== Effect of the Src-family kinase inhibitor PP2 on proteins secreted by TCR-restimulated mouse P14 cytotoxic T cells ==

P14 cytotoxic T lymphocytes, expanded in vitro, were restimulated with their cognate gp33–41 peptide for 4 hours in serum-free medium containing IL-2, with vehicle or with PP2. PP2 inhibits Src-family kinases such as Lck, which initiate signalling from the T cell receptor. Proteins in the supernatant were compared.

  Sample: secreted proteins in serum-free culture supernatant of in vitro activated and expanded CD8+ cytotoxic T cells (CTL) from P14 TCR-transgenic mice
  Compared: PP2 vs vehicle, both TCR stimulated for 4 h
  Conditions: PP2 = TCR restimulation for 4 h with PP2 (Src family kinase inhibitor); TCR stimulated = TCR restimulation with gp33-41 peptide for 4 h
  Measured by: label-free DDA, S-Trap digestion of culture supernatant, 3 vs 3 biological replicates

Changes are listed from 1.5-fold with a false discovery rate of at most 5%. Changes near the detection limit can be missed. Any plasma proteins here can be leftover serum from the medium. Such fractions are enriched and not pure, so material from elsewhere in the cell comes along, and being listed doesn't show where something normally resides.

Of 1286 proteins tested, none was higher and 3 lower in “PP2” than in “TCR stimulated”.

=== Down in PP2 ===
gene name	protein	fold	consistent replicates	q
Xcl1	Lymphotactin	28x	2/2	0.003
Tnf	Tumor necrosis factor	5.9x	3/3	0.04
Csf2	Granulocyte-macrophage colony-stimulating factor	4.7x	3/3	0.003

XCL1, TNF and GM-CSF, which T cells make in response to receptor triggering, are reduced when Src-family kinases are blocked. Endoplasmin (GRP94), an endoplasmic reticulum chaperone, is raised, which may reflect cell stress or leakage rather than secretion.